# Metabolites identified in methanol extracts of wild-type Synechococcus elongatus PCC 7942

Cells of the unicellular freshwater cyanobacterium Synechococcus elongatus PCC 7942, a model organism for photosynthesis and circadian rhythms, were extracted with methanol and analysed by untargeted liquid chromatography–tandem mass spectrometry. Compounds were named by matching fragmentation spectra to reference libraries, so only a small part of the cell's metabolites is covered. The wild type served as the reference for a mutant lacking cutA, a gene associated with tolerance of divalent metal ions.

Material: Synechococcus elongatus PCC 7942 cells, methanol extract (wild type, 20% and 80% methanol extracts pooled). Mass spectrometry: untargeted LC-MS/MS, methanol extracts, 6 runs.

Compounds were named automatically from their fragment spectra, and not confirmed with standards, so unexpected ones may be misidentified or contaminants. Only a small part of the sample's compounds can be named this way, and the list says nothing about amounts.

| name | runs found in |
| --- | --- |
| gamma-Glutamylalanine | 6/6 |
| gamma-Glutamylmethionine | 6/6 |
| Glu-Tyr | 6/6 |
| Lumichrome | 6/6 |
| Methionine | 6/6 |
| Biopterin | 5/6 |
| N-Acetylglutamic acid | 5/6 |
| Loliolide | 3/6 |
| Lumazine | 3/6 |
| AMP | 2/6 |
| Methionine sulfoxide | 2/6 |

Pteridine-type compounds stand out: biopterin and lumazine are among the identifications, and cyanobacteria are known to accumulate pterins. The list also has gamma-glutamyl dipeptides (with alanine and methionine) and methionine with its oxidised form, methionine sulfoxide, which can arise partly during extraction. Loliolide is a known breakdown product of carotenoids, which photosynthetic cells contain in abundance.